**ECSIT (Evolutionarily conserved signaling intermediate in Toll pathway, mitochondrial), Homo sapiens (entries 1 to 210 of 421)**

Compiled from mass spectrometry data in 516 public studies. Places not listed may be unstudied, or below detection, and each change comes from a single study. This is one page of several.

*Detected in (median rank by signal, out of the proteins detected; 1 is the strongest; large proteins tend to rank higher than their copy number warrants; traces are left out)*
* HEK293A cells	#930 of 4400 (1 study)
* Burkitt lymphoma tumor	#1100 of 4900 (1 study)
* CD34+ bone marrow cells	#1000 of 4100 (1 study)
* NCI-H929 cells	#1700 of 8500 (1 study)
* myocardium	#1600 of 6000 (1 study)
* germinal vesicle oocytes	#1700 of 6000 (1 study)
* JJN-3 cells	#2000 of 8400 (1 study)
* BT-474 cells	#1900 of 7700 (2 studies, 1800 to 2100)
* PEO1 cells	#1800 of 6300 (1 study)
* left ventricle	#1600 of 5000 (5 studies, 1300 to 2100)
* OV231 cells	#1900 of 7200 (1 study)
* 2-cell embryo	#1800 of 6100 (1 study)
* BE(2)-C cells	#2000 of 7400 (1 study)
* UM-UC-3 cells	#1700 of 5200 (1 study)
* NCI-H660 cells	#2400 of 9500 (1 study)
* heart left ventricle	#1800 of 5500 (3 studies, 1000 to 2000)
* LX-2 cells	#2100 of 7300 (2 studies, 1400 to 2900)
* KYSE-270 cells	#2300 of 8300 (1 study)
* LGG275 astrocytoma cells	#1900 of 5300 (1 study)
* adipocytes	#1600 of 3700 (2 studies, 1000 to 2100)
* right ventricle myocardium	#1300 of 2600 (1 study)
* umbilical vein endothelial cells	#1900 of 5600 (2 studies, 48 to 3800)
* MKN45 cells	#1300 of 2400 (1 study)
* SW1463 cells	#2400 of 8600 (1 study)
* left atrium	#1900 of 5300 (1 study)
* occipital artery	#1700 of 4200 (1 study)
* TT cells	#2400 of 8100 (1 study)
* NUGC-4 cells	#1300 of 2300 (1 study)
* right atrium	#2000 of 5200 (2 studies, 1900 to 2100)
* D283 Med cells	#2700 of 9600 (1 study)
* bladder cancer cell lines	#2000 of 4900 (1 study)
* glioma stem cells	#2600 of 8500 (2 studies, 2300 to 3000)
* astrocytes	#2000 of 4800 (2 studies, 500 to 3500)
* RH36 cells	#1900 of 4300 (1 study)
* HMC3 cells	#2600 of 8100 (2 studies, 2100 to 3200)
* 22Rv1 cells	#2300 of 6300 (4 studies, 1400 to 3900)
* soleus muscle	#2300 of 5800 (1 study)
* LNCaP cells	#2400 of 6300 (5 studies, 1500 to 4300)
* iPSC-derived cardiomyocytes	#2400 of 6300 (4 studies, 2000 to 4300)
* cholangiocytes	#2600 of 7500 (1 study)
* Hs 578T cells	#2300 of 5800 (1 study)
* SCaBER cells	#2200 of 5400 (1 study)
* left ventricle myocardium	#1600 of 2700 (2 studies, 1500 to 1700)
* interventricular septum	#2300 of 5400 (1 study)
* AMO-1 cells	#2300 of 5300 (1 study)
* Hep3B2.1-7 cells	#2500 of 6600 (1 study)
* NB1 cells	#2900 of 8300 (2 studies, 2500 to 3200)
* BT12 cells	#1500 of 2400 (1 study)
* Kasumi-1 cells	#2100 of 4500 (1 study)
* temporal artery	#2000 of 4200 (1 study)
* CD4+ T cells	#2800 of 7700 (2 studies, 1000 to 4500)
* patient-derived tumoroids	#2600 of 6600 (1 study)
* prostate tumor orthograft (Homo sapiens with Mus musculus)	#1700 of 3000 (1 study)
* T47D cells	#2400 of 5600 (3 studies, 2100 to 2600)
* kidney	#2600 of 6400 (1 study)
* PC-3 cells	#2600 of 6600 (8 studies, middle half 2400 to 3400)
* brain	#2400 of 5500 (2 studies, 2400 to 2500)
* SF188 cells	#1700 of 2800 (1 study)
* brain microvascular endothelial cells	#2600 of 6300 (2 studies, 1300 to 3900)
* HFE145 cells	#1600 of 2400 (1 study)
* mammary xenograft tumor (Homo sapiens with Mus musculus)	#3000 of 8100 (1 study)
* HT-1080 cells	#3100 of 8500 (2 studies, 2800 to 3300)
* HEK293T cells	#2700 of 6400 (25 studies, middle half 2300 to 3500)
* KMS-34 cells	#2300 of 4700 (1 study)
* Flp-In T-REx 293 cells	#3100 of 8300 (1 study)
* TEX cells	#2800 of 6800 (1 study)
* Ramos cells	#2800 of 6600 (3 studies, 2100 to 2900)
* right atrial appendage	#2200 of 3900 (1 study)
* SK-BR-3 cells	#2600 of 5600 (1 study)
* PSN1 cells	#3300 of 8900 (1 study)
* H4 cells	#2500 of 5100 (1 study)
* SNU-423 cells	#2800 of 6600 (1 study)
* HepAD38 cells	#2300 of 4400 (1 study)
* jejunal mucosa	#2800 of 6400 (1 study)
* RD cells	#3100 of 7700 (2 studies, 2300 to 3900)
* Panc 10.05 cells	#2600 of 5500 (1 study)
* prostate cancer cells	#3000 of 7100 (3 studies, 710 to 3400)
* heart	#2400 of 4400 (2 studies, 2100 to 2600)
* RC-K8 cells	#3200 of 7800 (1 study)
* OCI-Ly1 cells	#3200 of 7900 (1 study)
* U-87 MG cells	#3200 of 7900 (2 studies, 2600 to 3900)
* proximal tubular epithelial cells	#2900 of 6400 (1 study)
* iPSC-derived macrophages	#3500 of 9100 (1 study)
* N/TERT-1 keratinocytes	#3000 of 6900 (1 study)
* Huh7 cells (Homo sapiens with SARS coronavirus)	#3000 of 6500 (1 study)
* AML blasts	#2600 of 5000 (1 study)
* A375R cells	#2800 of 5600 (1 study)
* HEK293 Flp-In cells	#3400 of 8400 (1 study)
* keratinocytes	#2500 of 4600 (2 studies, 1900 to 3100)
* OCI-AML2 cells	#2500 of 4400 (1 study)
* SK-N-BE(2)-C cells	#2500 of 4700 (1 study)
* diffuse intrinsic pontine glioma cells	#2300 of 3800 (1 study)
* jejunal enteroids	#3100 of 6700 (1 study)
* cancer cell lines	#3200 of 6900 (2 studies, 2800 to 3600)
* PeTa cells	#2300 of 3700 (1 study)
* NCI-H1975 cells	#3400 of 7900 (1 study)
* WaGa cells (Homo sapiens with Merkel cell polyomavirus)	#2500 of 4200 (1 study)
* OVCAR-3 cells	#3600 of 8700 (2 studies, 2900 to 4300)
* jejunal enterocytes	#3000 of 6200 (1 study)
* bone marrow plasma cells	#2400 of 3900 (1 study)
* cerebral cortex	#3000 of 6100 (2 studies, 3000 to 3100)
* RKO cells	#3200 of 6600 (4 studies, 2200 to 4400)
* COR-L24 cells	#3600 of 8500 (1 study)
* HaCaT cells	#3600 of 8400 (3 studies, 3100 to 4100)
* substantia nigra	#2800 of 5000 (2 studies, 2700 to 2800)
* KM12 cells	#3200 of 6700 (1 study)
* HaCaT cells (Homo sapiens with Human alphaherpesvirus 1)	#3000 of 5800 (1 study)
* A431 cells	#3500 of 7900 (3 studies, 2900 to 3900)
* hepatocytes	#2800 of 5100 (3 studies, 2600 to 2900)
* iPSC-derived neurons	#3400 of 7500 (4 studies, 2300 to 4000)
* OECM-1 cells	#3200 of 6700 (1 study)
* HepG2 cells	#3300 of 7200 (15 studies, middle half 2800 to 3700)
* fibroblasts	#3400 of 7500 (2 studies)
* Huh7 cells (Homo sapiens with MERS coronavirus)	#3300 of 6900 (1 study)
* MCF7 cells	#3300 of 6600 (13 studies, middle half 3100 to 4000)
* Jurkat cells	#3400 of 7100 (10 studies, middle half 3200 to 4100)
* prefrontal cortex	#3700 of 8500 (1 study)
* H441 cells	#3500 of 7700 (2 studies, 3000 to 4000)
* CHME3 cells	#2500 of 3800 (1 study)
* HFFF-TERT fibroblasts (Homo sapiens with Human betaherpesvirus 5)	#3400 of 7000 (2 studies, 3200 to 3500)
* BT40 cells	#2800 of 4600 (1 study)
* BLM cells	#3600 of 7700 (1 study)
* Huh7 cells	#3600 of 7500 (8 studies, middle half 2700 to 4000)
* monocyte-derived macrophages	#3300 of 6300 (2 studies, 3000 to 3500)
* fibroblasts (Homo sapiens with Murine respirovirus)	#3500 of 7300 (1 study)
* LS1034 cells	#3700 of 7900 (1 study)
* SK-N-BE(2) cells	#3400 of 6600 (2 studies, 3200 to 3500)
* MDA-MB-231 cells	#3700 of 7700 (7 studies, 3100 to 5100)
* colon organoids	#3600 of 7500 (1 study)
* DKFZ-BT40 cells	#3200 of 5600 (1 study)
* lung tumor	#3400 of 6600 (2 studies, 2400 to 4500)
* bile duct	#2900 of 4600 (1 study)
* skeletal muscle	#2800 of 4400 (2 studies, 2400 to 3200)
* SU.86.86 cells	#3800 of 7900 (1 study)
* LNCaP AI cells	#3500 of 6700 (1 study)
* iPSC-derived microglia	#3400 of 6500 (1 study)
* HCCLM3 cells	#3300 of 5800 (1 study)
* DLD-1 cells	#4000 of 8900 (3 studies, 3500 to 4700)
* liver	#3000 of 5000 (8 studies, middle half 2100 to 3600)
* MM.1S cells	#3300 of 6100 (6 studies, 2400 to 4800)
* MV4-11 cells	#3600 of 7000 (4 studies, 2300 to 4300)
* cultured cancer cells	#3900 of 8300 (1 study)
* BeWo b30 cells	#2700 of 4000 (1 study)
* DU145 cells	#3300 of 6000 (1 study)
* A1847 cells	#2800 of 4400 (1 study)
* MIA PaCa-2 cells	#3500 of 6500 (6 studies, 2600 to 3900)
* fibroblasts (Homo sapiens with human cytomegalovirus)	#3500 of 6600 (1 study)
* MDA-MB-231-LM2 cells	#3200 of 5600 (1 study)
* RPMI-8226 cells	#3400 of 6200 (2 studies, 2900 to 3900)
* peripheral blood AML blasts	#3200 of 5500 (1 study)
* gastric cancer cell lines	#3700 of 7500 (1 study)
* hTERT RPE-1 cells	#3700 of 7100 (1 study)
* SH-SY5Y cells	#3800 of 7500 (11 studies, middle half 3600 to 4400)
* tumor pericytes	#3200 of 5600 (1 study)
* THP-1 macrophages (Homo sapiens with Vaccinia virus)	#3700 of 7200 (1 study)
* astrocytes (Homo sapiens with Human immunodeficiency virus 1 with Severe acute respiratory syndrome coronavirus 2)	#3300 of 5600 (1 study)
* OVSAHO cells	#3100 of 5000 (1 study)
* T-REx-293 cells	#3700 of 7100 (2 studies, 3600 to 3700)
* cardiac organoids	#3100 of 5000 (2 studies, 1900 to 4300)
* EBC-1 cells	#3700 of 7100 (1 study)
* AML cells	#3400 of 6200 (2 studies, 2500 to 4400)
* kidney tubulointerstitium	#3600 of 6800 (1 study)
* A375 cells	#3400 of 6100 (7 studies, 2600 to 5100)
* bronchoalveolar lavage fluid	#3000 of 4600 (1 study)
* colorectal cancer organoids	#3500 of 6300 (2 studies)
* mobilized peripheral blood CD34+ cells	#4000 of 8300 (1 study)
* pancreatic cancer cells	#3500 of 6300 (3 studies, 1300 to 4300)
* VCaP cells	#3700 of 7100 (1 study)
* peripheral blood leukemia cells	#3300 of 5500 (1 study)
* skin organoid epidermis	#3700 of 7100 (1 study)
* HEK293 cells	#3800 of 7100 (29 studies, middle half 3300 to 4200)
* MDA-MB-468 cells	#3700 of 6700 (3 studies, 3200 to 5000)
* MCF10A cells	#3800 of 7200 (5 studies, 2800 to 5000)
* HCT116 cells	#3600 of 6500 (16 studies, middle half 3000 to 4000)
* HUVEC	#3900 of 7700 (2 studies, 2600 to 5300)
* KCNR cells	#4200 of 8700 (1 study)
* intestinal epithelial cell monolayers	#3300 of 5500 (1 study)
* SK-N-BE(2) cells (Homo sapiens with Human alphaherpesvirus 3)	#3400 of 5600 (1 study)
* LPS141 cells	#3700 of 6600 (1 study)
* 293T cells	#4000 of 7600 (1 study)
* LS180 cells	#4700 of 11000 (1 study)
* LP-1 cells	#4100 of 8100 (1 study)
* SK-MEL-147 cells	#4100 of 8000 (1 study)
* breast tumor	#3400 of 5700 (2 studies, 2900 to 4000)
* MelJuSo cells	#3700 of 6700 (1 study)
* Huh7 cells (Homo sapiens with Severe acute respiratory syndrome coronavirus 2)	#4000 of 7600 (1 study)
* Panc-1 cells	#3700 of 6600 (5 studies, 1500 to 5100)
* 293T cells (Homo sapiens with Severe acute respiratory syndrome coronavirus 2)	#4000 of 7600 (1 study)
* astrocytes (Homo sapiens with Severe acute respiratory syndrome coronavirus 2)	#3400 of 5600 (1 study)
* MEG-01 cells	#3900 of 7300 (2 studies, 2900 to 5000)
* adrenal gland	#3800 of 6900 (2 studies, 2800 to 4800)
* THP-1 macrophages	#3600 of 6300 (2 studies, 3600 to 3700)
* A2780 cells	#4000 of 7600 (2 studies, 3300 to 4700)
* HMy2.C1R cells	#4100 of 7700 (1 study)
* skin tumor	#3700 of 6500 (1 study)
* colorectal adenoma	#3700 of 6300 (2 studies, 3400 to 3900)
* cancer-associated fibroblasts	#3700 of 6400 (1 study)
* iPSC-derived astrocytes	#3800 of 6800 (3 studies, 2300 to 4600)
* leukemic stem/progenitor cells	#4100 of 7800 (1 study)
* DKFZ-BT66 cells	#3500 of 5700 (1 study)
* GP2d cells	#3800 of 6700 (1 study)
* medulloblastoma	#4000 of 7200 (1 study)
* MEL202 R625G-DEG cells	#4100 of 7900 (1 study)
* low-grade serous ovarian carcinoma cell lines	#3500 of 5500 (1 study)
* embryoid bodies	#4600 of 9500 (1 study)
* pericytes (Homo sapiens with Severe acute respiratory syndrome coronavirus 2)	#3800 of 6500 (1 study)
* K562 cells	#4000 of 7200 (12 studies, middle half 3700 to 4500)
* granulosa cells	#3200 of 4600 (1 study)
* OVCAR-8 cells	#3700 of 6000 (1 study)
* QBI-293 cells	#4000 of 7000 (1 study)